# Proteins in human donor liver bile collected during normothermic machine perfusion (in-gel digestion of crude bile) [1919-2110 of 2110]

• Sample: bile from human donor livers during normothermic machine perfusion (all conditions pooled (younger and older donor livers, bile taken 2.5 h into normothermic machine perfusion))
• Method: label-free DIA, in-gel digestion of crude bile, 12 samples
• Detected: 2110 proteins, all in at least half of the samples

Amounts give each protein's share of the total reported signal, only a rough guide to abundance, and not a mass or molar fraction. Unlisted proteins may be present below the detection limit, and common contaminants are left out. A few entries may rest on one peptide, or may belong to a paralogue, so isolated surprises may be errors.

Protein mago nashi homolog 2 (MAGOHB) [Q96A72]: 9.1 ppm, detected in 6 of 12; Y-box-binding protein 1 (YBX1) [P67809]: 9.1 ppm, detected in 8 of 12; Hsp70-binding protein 1 (HSPBP1) [Q9NZL4]: 9.1 ppm, detected in 9 of 12; Medium-chain specific acyl-CoA dehydrogenase, mitochondrial (ACADM) [P11310]: 9 ppm, detected in 7 of 12; Carnitine O-acetyltransferase (CRAT) [P43155]: 9 ppm, detected in 6 of 12; WD repeat and FYVE domain-containing protein 1 (WDFY1) [Q8IWB7]: 9 ppm, detected in 6 of 12; Echinoderm microtubule-associated protein-like 2 (EML2) [O95834]: 8.9 ppm, detected in 6 of 12; Interleukin-18 receptor 1 (IL18R1) [Q13478]: 8.9 ppm, detected in 8 of 12; Olfactomedin-like protein 1 (OLFML1) [Q6UWY5]: 8.7 ppm, detected in 7 of 12; Perilipin-2 (PLIN2) [Q99541]: 8.7 ppm, detected in 6 of 12; Prolargin (PRELP) [P51888]: 8.7 ppm, detected in 6 of 12; Spermine synthase (SMS) [P52788]: 8.6 ppm, detected in 6 of 12; ATP-dependent (S)-NAD(P)H-hydrate dehydratase (NAXD) [Q8IW45]: 8.6 ppm, detected in 7 of 12; Amino acid transporter heavy chain SLC3A2 (SLC3A2) [P08195]: 8.5 ppm, detected in 7 of 12; Spondin-2 (SPON2) [Q9BUD6]: 8.4 ppm, detected in 6 of 12; Heterogeneous nuclear ribonucleoprotein U-like protein 1 (HNRNPUL1) [Q9BUJ2]: 8.4 ppm, detected in 7 of 12; BTB/POZ domain-containing protein KCTD12 (KCTD12) [Q96CX2]: 8.4 ppm, detected in 11 of 12.
Eukaryotic translation initiation factor 4B (EIF4B) [P23588]: 8.4 ppm, detected in 11 of 12; Splicing factor U2AF 65 kDa subunit (U2AF2) [P26368]: 8.3 ppm, detected in 7 of 12; Latent-transforming growth factor beta-binding protein 2 (LTBP2) [Q14767]: 8.3 ppm, detected in 9 of 12; Acyl-coenzyme A synthetase ACSM2B, mitochondrial (ACSM2B) [Q68CK6]: 8.2 ppm, detected in 7 of 12; Dystonin (DST) [Q03001]: 8.2 ppm, detected in 9 of 12; Splicing factor 3A subunit 1 (SF3A1) [Q15459]: 8.2 ppm, detected in 7 of 12; Vacuolar protein sorting-associated protein 4A (VPS4A) [Q9UN37]: 8.2 ppm, detected in 8 of 12; Proteasome assembly chaperone 1 (PSMG1) [O95456]: 8.1 ppm, detected in 8 of 12; BRISC complex subunit Abraxas 2 (ABRAXAS2) [Q15018]: 8.1 ppm, detected in 8 of 12; Mitotic checkpoint protein BUB3 (BUB3) [O43684]: 8.1 ppm, detected in 7 of 12; Acetylcholinesterase (ACHE) [P22303]: 8.1 ppm, detected in 6 of 12; Serine/threonine-protein phosphatase 6 regulatory subunit 3 (PPP6R3) [Q5H9R7]: 8.1 ppm, detected in 7 of 12; 26S proteasome non-ATPase regulatory subunit 10 (PSMD10) [O75832]: 8 ppm, detected in 7 of 12; Hexokinase-3 (HK3) [P52790]: 7.9 ppm, detected in 7 of 12; Cyclin-dependent kinase 2 (CDK2) [P24941]: 7.9 ppm, detected in 8 of 12; Splicing factor 3B subunit 3 (SF3B3) [Q15393]: 7.7 ppm, detected in 7 of 12; Protein POF1B (POF1B) [Q8WVV4]: 7.7 ppm, detected in 8 of 12.
Target of Myb1 membrane trafficking protein (TOM1) [O60784]: 7.6 ppm, detected in 6 of 12; Keratin, type I cytoskeletal 20 (KRT20) [P35900]: 7.6 ppm; Osteoclast-stimulating factor 1 (OSTF1) [Q92882]: 7.6 ppm, detected in 6 of 12; Talin-2 (TLN2) [Q9Y4G6]: 7.6 ppm, detected in 8 of 12; Heparan sulfate glucosamine 3-O-sulfotransferase 6 (HS3ST6/HS3ST3B1/HS3ST3A1) [Q96QI5]: 7.6 ppm, detected in 8 of 12; Signal peptidase complex catalytic subunit SEC11A (SEC11A) [P67812]: 7.6 ppm, detected in 7 of 12; Ras-related protein Rab-17 (RAB17) [Q9H0T7]: 7.5 ppm, detected in 8 of 12; Diphosphoinositol polyphosphate phosphohydrolase 1 (NUDT3) [O95989]: 7.5 ppm, detected in 7 of 12; MOB kinase activator 1B (MOB1B/MOB1A) [Q7L9L4]: 7.5 ppm, detected in 8 of 12; Peroxisomal acyl-coenzyme A oxidase 2 (ACOX2) [Q99424]: 7.5 ppm, detected in 7 of 12; Mevalonate kinase (MVK) [Q03426]: 7.4 ppm, detected in 6 of 12; Dynein light chain 1, cytoplasmic (DYNLL1) [P63167]: 7.4 ppm, detected in 6 of 12; F-box only protein 22 (FBXO22) [Q8NEZ5]: 7.4 ppm, detected in 6 of 12; Disintegrin and metalloproteinase domain-containing protein 10 (ADAM10) [O14672]: 7.3 ppm, detected in 8 of 12; UNC5C-like protein (UNC5CL) [Q8IV45]: 7.3 ppm, detected in 6 of 12; Eukaryotic translation initiation factor 2A (EIF2A) [Q9BY44]: 7.2 ppm, detected in 9 of 12; Complement factor D (CFD) [P00746]: 7.2 ppm, detected in 6 of 12.
STAM-binding protein (STAMBP) [O95630]: 7.2 ppm, detected in 7 of 12; Plexin domain-containing protein 2 (PLXDC2) [Q6UX71]: 7.2 ppm, detected in 6 of 12; Protein PALS2 (PALS2) [Q9NZW5]: 7.1 ppm, detected in 6 of 12; 26S proteasome non-ATPase regulatory subunit 7 (PSMD7) [P51665]: 7.1 ppm, detected in 6 of 12; ATP-binding cassette sub-family C member 3 (ABCC3) [O15438]: 7 ppm, detected in 7 of 12; Propionyl-CoA carboxylase alpha chain, mitochondrial (PCCA) [P05165]: 7 ppm, detected in 8 of 12; Glutamine-dependent NAD(+) synthetase (NADSYN1) [Q6IA69]: 7 ppm, detected in 9 of 12; E3 ubiquitin-protein ligase ARIH2 (ARIH2) [O95376]: 7 ppm, detected in 6 of 12; 3'-5' exoribonuclease HELZ2 (HELZ2) [Q9BYK8]: 7 ppm, detected in 7 of 12; Tight junction protein 2 (TJP2) [Q9UDY2]: 7 ppm, detected in 8 of 12; Pyrroline-5-carboxylate reductase 3 (PYCR3) [Q53H96]: 6.9 ppm, detected in 7 of 12; Multiple PDZ domain protein (MPDZ) [O75970]: 6.9 ppm, detected in 6 of 12; CD82 antigen (CD82) [P27701]: 6.8 ppm, detected in 8 of 12; ATP-binding cassette sub-family B member 6 (ABCB6) [Q9NP58]: 6.8 ppm, detected in 6 of 12; N-terminal kinase-like protein (SCYL1) [Q96KG9]: 6.8 ppm, detected in 6 of 12; Kynurenine--oxoglutarate transaminase 3 (KYAT3) [Q6YP21]: 6.8 ppm, detected in 6 of 12; Mitochondrial 2-oxoglutarate/malate carrier protein (SLC25A11) [Q02978]: 6.8 ppm, detected in 7 of 12.
Ubiquitin-like modifier-activating enzyme ATG7 (ATG7) [O95352]: 6.7 ppm, detected in 7 of 12; ATP-dependent RNA helicase DHX15 (DHX15) [O43143]: 6.7 ppm, detected in 7 of 12; N-acetylneuraminate lyase (NPL) [Q9BXD5]: 6.7 ppm, detected in 8 of 12; Costars family protein ABRACL (ABRACL) [Q9P1F3]: 6.6 ppm, detected in 6 of 12; Dehydrogenase/reductase SDR family member 4 (DHRS4) [Q9BTZ2]: 6.6 ppm, detected in 6 of 12; Histone deacetylase 2 (HDAC2) [Q92769]: 6.6 ppm, detected in 6 of 12; Receptor expression-enhancing protein 6 (REEP6) [Q96HR9]: 6.6 ppm, detected in 7 of 12; COP9 signalosome complex subunit 8 (COPS8) [Q99627]: 6.5 ppm, detected in 8 of 12; Laminin subunit gamma-1 (LAMC1) [P11047]: 6.3 ppm, detected in 7 of 12; Ficolin-1 (FCN1) [O00602]: 6.3 ppm, detected in 6 of 12; Syntaxin-binding protein 3 (STXBP3) [O00186]: 6.3 ppm, detected in 6 of 12; F-box DNA helicase 1 (FBH1) [Q8NFZ0]: 6.3 ppm, detected in 6 of 12; Protein NDRG1 (NDRG1) [Q92597]: 6.1 ppm, detected in 6 of 12; Polyadenylate-binding protein-interacting protein 1 (PAIP1) [Q9H074]: 6.1 ppm, detected in 7 of 12; Rho-associated protein kinase 2 (ROCK2) [O75116]: 6.1 ppm, detected in 8 of 12; Ras-related protein Rab-27B (RAB27B) [O00194]: 6.1 ppm, detected in 6 of 12; Actin, alpha skeletal muscle (ACTA1) [P68133]: 6 ppm, detected in 7 of 12.
WD repeat-containing protein 48 (WDR48) [Q8TAF3]: 5.9 ppm, detected in 6 of 12; Bifunctional UDP-N-acetylglucosamine 2-epimerase/N-acetylmannosamine kinase (GNE) [Q9Y223]: 5.9 ppm, detected in 6 of 12; Alpha-N-acetylglucosaminidase (NAGLU) [P54802]: 5.9 ppm, detected in 8 of 12; Transportin-2 (TNPO2) [O14787]: 5.9 ppm, detected in 7 of 12; N-alpha-acetyltransferase 40 (NAA40) [Q86UY6]: 5.9 ppm, detected in 6 of 12; NudC domain-containing protein 1 (NUDCD1) [Q96RS6]: 5.9 ppm, detected in 6 of 12; Nucleosome assembly protein 1-like 1 (NAP1L1) [P55209]: 5.9 ppm, detected in 7 of 12; Protein transport protein Sec24A (SEC24A) [O95486]: 5.8 ppm, detected in 7 of 12; Palladin (PALLD) [Q8WX93]: 5.8 ppm, detected in 6 of 12; Grancalcin (GCA) [P28676]: 5.7 ppm, detected in 6 of 12; Migration and invasion enhancer 1 (MIEN1) [Q9BRT3]: 5.7 ppm, detected in 6 of 12; 26S proteasome non-ATPase regulatory subunit 4 (PSMD4) [P55036]: 5.7 ppm, detected in 9 of 12; Band 4.1-like protein 3 (EPB41L3) [Q9Y2J2]: 5.7 ppm, detected in 11 of 12; Dystroglycan 1 (DAG1) [Q14118]: 5.6 ppm, detected in 6 of 12; Integrin alpha-5 (ITGA5) [P08648]: 5.6 ppm, detected in 7 of 12; Cadherin-2 (CDH2) [P19022]: 5.6 ppm, detected in 6 of 12; GTPase-activating protein and VPS9 domain-containing protein 1 (GAPVD1) [Q14C86]: 5.6 ppm, detected in 6 of 12.
Immunoglobulin lambda variable 6-57 (IGLV6-57) [P01721]: 5.4 ppm, detected in 6 of 12; AMP deaminase 3 (AMPD3) [Q01432]: 5.4 ppm, detected in 6 of 12; CD2-associated protein (CD2AP) [Q9Y5K6]: 5.4 ppm, detected in 6 of 12; Inositol monophosphatase 1 (IMPA1) [P29218]: 5.3 ppm, detected in 9 of 12; Nucleobindin-2 (NUCB2) [P80303]: 5.3 ppm, detected in 6 of 12; Prostamide/prostaglandin F synthase (PRXL2B) [Q8TBF2]: 5.3 ppm, detected in 7 of 12; Beta-klotho (KLB) [Q86Z14]: 5.2 ppm, detected in 7 of 12; ERO1-like protein beta (ERO1B) [Q86YB8]: 5.2 ppm, detected in 6 of 12; Tubulin-specific chaperone cofactor E-like protein (TBCEL) [Q5QJ74]: 5.1 ppm, detected in 7 of 12; Profilin-2 (PFN2) [P35080]: 5.1 ppm, detected in 8 of 12; FERM and PDZ domain-containing protein 1 (FRMPD1) [Q5SYB0]: 5.1 ppm, detected in 7 of 12; AP-2 complex subunit alpha-2 (AP2A2) [O94973]: 5 ppm, detected in 9 of 12; Probable ATP-dependent RNA helicase DDX6 (DDX6) [P26196]: 5 ppm, detected in 9 of 12; T-cell immunomodulatory protein (ITFG1) [Q8TB96]: 4.8 ppm, detected in 6 of 12; Protein diaphanous homolog 2 (DIAPH2) [O60879]: 4.8 ppm, detected in 7 of 12; V-type proton ATPase subunit H (ATP6V1H) [Q9UI12]: 4.8 ppm, detected in 7 of 12; EH domain-binding protein 1-like protein 1 (EHBP1L1) [Q8N3D4]: 4.8 ppm, detected in 6 of 12.
Protocadherin-1 (PCDH1) [Q08174]: 4.8 ppm, detected in 7 of 12; Nuclear protein localization protein 4 homolog (NPLOC4) [Q8TAT6]: 4.6 ppm, detected in 7 of 12; PDZ domain-containing protein GIPC2 (GIPC2) [Q8TF65]: 4.5 ppm, detected in 8 of 12; Golgi resident protein GCP60 (ACBD3) [Q9H3P7]: 4.5 ppm, detected in 8 of 12; Cold shock domain-containing protein E1 (CSDE1) [O75534]: 4.5 ppm, detected in 8 of 12; Protein-lysine N-trimethyltransferase SMYD5 (SMYD5) [Q6GMV2]: 4.4 ppm, detected in 7 of 12; Large ribosomal subunit protein eL13 (RPL13) [P26373]: 4.3 ppm, detected in 7 of 12; Transforming growth factor beta receptor type 3 (TGFBR3) [Q03167]: 4.3 ppm, detected in 6 of 12; Oncostatin-M-specific receptor subunit beta (OSMR) [Q99650]: 4.2 ppm, detected in 6 of 12; Glutathione S-transferase omega-2 (GSTO2) [Q9H4Y5]: 4.2 ppm, detected in 7 of 12; Gasdermin-D (GSDMD) [P57764]: 4.2 ppm, detected in 7 of 12; Insulin-like growth factor 2 (IGF2) [P01344]: 4.1 ppm, detected in 6 of 12; Zinc transporter SLC39A7 (SLC39A7) [Q92504]: 4 ppm, detected in 7 of 12; Rab3 GTPase-activating protein non-catalytic subunit (RAB3GAP2) [Q9H2M9]: 3.9 ppm, detected in 10 of 12; Clustered mitochondria protein homolog (CLUH) [O75153]: 3.9 ppm, detected in 8 of 12; Cytoskeleton-associated protein 5 (CKAP5) [Q14008]: 3.9 ppm, detected in 6 of 12; Plakophilin-1 (PKP1) [Q13835]: 3.8 ppm, detected in 6 of 12.
Equilibrative nucleoside transporter 1 (SLC29A1) [Q99808]: 3.8 ppm, detected in 6 of 12; Nucleolysin TIAR (TIAL1) [Q01085]: 3.8 ppm, detected in 6 of 12; N-alpha-acetyltransferase 25, NatB auxiliary subunit (NAA25) [Q14CX7]: 3.8 ppm, detected in 6 of 12; AP-3 complex subunit beta-1 (AP3B1) [O00203]: 3.8 ppm, detected in 8 of 12; UDP-glucuronosyltransferase 2B15 (UGT2B15) [P54855]: 3.8 ppm, detected in 7 of 12; Reelin (RELN) [P78509]: 3.6 ppm, detected in 7 of 12; Vacuolar protein sorting-associated protein 26B (VPS26B) [Q4G0F5]: 3.6 ppm, detected in 6 of 12; Tropomyosin alpha-1 chain (TPM1) [P09493]: 3.6 ppm, detected in 6 of 12; Metal transporter CNNM3 (CNNM3) [Q8NE01]: 3.5 ppm, detected in 8 of 12; Mth938 domain-containing protein (AAMDC) [Q9H7C9]: 3.5 ppm, detected in 6 of 12; DnaJ homolog subfamily C member 3 (DNAJC3) [Q13217]: 3.5 ppm, detected in 6 of 12; Unconventional myosin-If (MYO1F) [O00160]: 3.4 ppm, detected in 6 of 12; Neurocalcin-delta (NCALD) [P61601]: 3.3 ppm, detected in 6 of 12; Eukaryotic translation initiation factor 3 subunit G (EIF3G) [O75821]: 3.2 ppm, detected in 6 of 12; Stabilin-1 (STAB1) [Q9NY15]: 3.2 ppm, detected in 6 of 12; Immunoglobulin-binding protein 1 (IGBP1) [P78318]: 3.2 ppm, detected in 7 of 12; Eukaryotic translation initiation factor 3 subunit J (EIF3J) [O75822]: 3.1 ppm, detected in 6 of 12.
FERM, ARHGEF and pleckstrin domain-containing protein 1 (FARP1) [Q9Y4F1]: 3 ppm, detected in 6 of 12; Phospholipase A-2-activating protein (PLAA) [Q9Y263]: 3 ppm, detected in 6 of 12; Kinesin-like protein KIF27 (KIF27) [Q86VH2]: 3 ppm, detected in 6 of 12; Calmodulin-1 (CALM1/CALM2/CALM3) [P0DP23]: 2.9 ppm, detected in 7 of 12; Acetyl-CoA carboxylase 2 (ACACB) [O00763]: 2.8 ppm, detected in 7 of 12; Importin subunit alpha-3 (KPNA4) [O00629]: 2.8 ppm, detected in 6 of 12; U2 small nuclear ribonucleoprotein A' (SNRPA1) [P09661]: 2.6 ppm, detected in 6 of 12; Regulation of nuclear pre-mRNA domain-containing protein 1B (RPRD1B) [Q9NQG5]: 2.6 ppm, detected in 6 of 12; Immunity-related GTPase family Q protein (IRGQ) [Q8WZA9]: 2.5 ppm, detected in 7 of 12; NHP2-like protein 1 (SNU13) [P55769]: 2.5 ppm, detected in 6 of 12; Angiopoietin-related protein 6 (ANGPTL6) [Q8NI99]: 2.4 ppm, detected in 6 of 12; Kinesin-1 heavy chain (KIF5B) [P33176]: 2.4 ppm, detected in 6 of 12; Uroporphyrinogen-III synthase (Mgu) [P10746]: 2.3 ppm, detected in 7 of 12; Platelet glycoprotein Ib alpha chain (GP1BA) [P07359]: 2.3 ppm, detected in 6 of 12; Rho family-interacting cell polarization regulator 1 (RIPOR1) [Q6ZS17]: 2.3 ppm, detected in 6 of 12; Helicase MOV-10 (MOV10) [Q9HCE1]: 2.3 ppm, detected in 6 of 12; Ubiquitin-fold modifier 1 (UFM1) [P61960]: 2.2 ppm, detected in 8 of 12.
Poly(U)-binding-splicing factor PUF60 (PUF60) [Q9UHX1]: 2.2 ppm, detected in 6 of 12; Density-regulated protein (DENR) [O43583]: 2.2 ppm, detected in 7 of 12; U6 snRNA-associated Sm-like protein LSm3 (LSM3) [P62310]: 2 ppm, detected in 6 of 12; L-aminoadipate-semialdehyde dehydrogenase-phosphopantetheinyl transferase (AASDHPPT) [Q9NRN7]: 1.7 ppm, detected in 8 of 12; KH domain-containing, RNA-binding, signal transduction-associated protein 1 (KHDRBS1) [Q07666]: 1.6 ppm, detected in 6 of 12; Brain acid soluble protein 1 (BASP1) [P80723]: 1.6 ppm, detected in 6 of 12; Dynamin-1-like protein (DNM1L) [O00429]: 1.5 ppm, detected in 6 of 12; Multifunctional protein CAD (CAD) [P27708]: 1.5 ppm, detected in 6 of 12; POTE ankyrin domain family member E (POTEE) [Q6S8J3]: 1.4 ppm, detected in 7 of 12; Advillin (AVIL) [O75366]: 1.4 ppm, detected in 6 of 12; Active regulator of SIRT1 (RPS19BP1) [Q86WX3]: 1.4 ppm, detected in 6 of 12; CTP synthase 2 (CTPS2) [Q9NRF8]: 1.2 ppm, detected in 6 of 12; Breakpoint cluster region protein (BCR) [P11274]: 1.1 ppm, detected in 7 of 12; Short transient receptor potential channel 4 (TRPC4) [Q9UBN4]: 1.1 ppm, detected in 6 of 12; Ankyrin repeat domain-containing protein 13D (ANKRD13D/ANKRD13A) [Q6ZTN6]: 1.1 ppm, detected in 6 of 12; DNA-binding protein REPIN1 (REPIN1) [Q9BWE0]: 1.1 ppm, detected in 6 of 12; Serine/threonine-protein phosphatase 2A 56 kDa regulatory subunit delta isoform (PPP2R5D) [Q14738]: 0.84 ppm, detected in 8 of 12.
CDP-diacylglycerol--glycerol-3-phosphate 3-phosphatidyltransferase, mitochondrial (PGS1) [Q32NB8]: 0.63 ppm, detected in 6 of 12; Tyrosine-protein kinase receptor UFO (AXL) [P30530]: 0.46 ppm, detected in 6 of 12; Fanconi anemia group J protein (BRIP1) [Q9BX63]: 0.44 ppm, detected in 8 of 12; Serine/threonine-protein kinase 38-like (STK38L) [Q9Y2H1]: 0.4 ppm, detected in 7 of 12; WD repeat-containing protein 91 (WDR91) [A4D1P6]: 0.34 ppm, detected in 6 of 12.